## Arabidopsis thaliana At2g46230 (At2g46230/T3F17.12)

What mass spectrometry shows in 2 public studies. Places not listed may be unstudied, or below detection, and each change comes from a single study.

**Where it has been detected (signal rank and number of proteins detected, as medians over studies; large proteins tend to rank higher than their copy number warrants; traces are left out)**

• whole plant — #4700 of 10000 (1 study)

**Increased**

• imbibed (48 h) vs after-ripened seeds, monosomal fraction [seeds of Arabidopsis thaliana accession Col-0]: 7.8-fold (n=3)

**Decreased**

• Cvi-0 vs Col-0, imbibed seeds, monosomal fraction [seeds of Arabidopsis thaliana accession Cvi-0 vs seeds of Arabidopsis thaliana accession Col-0]: 3.3-fold (n=3)